MALDI imaging of isocortex lipids in young female APOE3 knock-in mice

Mice in which the mouse Apoe gene was swapped for human APOE3 were sampled at 3 months of age, and all were female. Coronal brain sections were imaged by MALDI mass spectrometry, and signal was averaged over the isocortex. No amyloid transgene is present, so this is the baseline young APOE3 cortex.

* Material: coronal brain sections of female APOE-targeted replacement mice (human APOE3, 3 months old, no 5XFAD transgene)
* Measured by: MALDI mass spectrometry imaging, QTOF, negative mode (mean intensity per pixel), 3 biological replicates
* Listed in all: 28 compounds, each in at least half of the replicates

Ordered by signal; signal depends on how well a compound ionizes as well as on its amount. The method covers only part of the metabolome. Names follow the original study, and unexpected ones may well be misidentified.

rank	molecule
1	PC 18:1_16:0
2	GalCer 18:1;O2/24:1
3	PC 18:2_16:0
4	PC 16:0/16:0
5	SM 18:1;O2/18:0
6	PC 18:0_16:0
7	PC 18:0/18:1
8	GalCer 18:1;O2/22:0
9	PC 16:0/18:2
10	GalCer 18:1;O2/18:0
11	PC 18:0_18:2
12	GalCer 18:1;O2/24:0
13	PC 16:0_18:2
14	PC 16:0_18:1
15	PC 18:1_18:3
16	LPC 16:0
17	GalCer 18:1;O2/24:1;O
18	PC 18:1_18:2
19	PC 16:0/16:1
20	TG 16:0_18:1_18:2
21	TG 16:0_20:4_18:1
22	LPC 18:1
23	Cholesterol
24	PC 16:0/14:1
25	SM 18:1;O2/16:0
26	PC 14:0_16:1
27	LPC 18:2
28	Hydroxycholesterol

Phosphatidylcholine with 16:0 and 18:1 chains is the strongest signal here, ahead of the 24:1 galactosylceramide, which fits grey matter carrying less myelin than white-matter tracts. Lysophosphatidylcholines, cholesterol and a hydroxycholesterol are also detected, at low intensity. Intensities reflect how readily each lipid ionizes and cannot be read directly as amounts.